# SM 40:1;3O

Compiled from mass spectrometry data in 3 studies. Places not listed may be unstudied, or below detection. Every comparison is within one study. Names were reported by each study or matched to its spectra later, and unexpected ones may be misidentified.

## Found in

whole body (Haemonchus contortus): 1 study
A549 cells (Homo sapiens): 1 study
A549 cells (Homo sapiens with Rickettsia parkeri): 1 study
liver (Mus musculus): 1 study